## LOC100779966 – Prohibitin, Glycine max [I1KFR0]

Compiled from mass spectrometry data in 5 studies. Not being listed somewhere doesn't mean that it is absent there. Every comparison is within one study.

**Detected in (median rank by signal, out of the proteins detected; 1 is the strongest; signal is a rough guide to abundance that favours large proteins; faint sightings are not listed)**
• alternative protein food | no. 790 of 4300 (1 study)
• seed | no. 1900 of 3500 (1 study)
• radicle | no. 1900 of 3100 (1 study)
• leaf | no. 3000 of 7200 (1 study)
• root | no. 3600 of 5500 (1 study)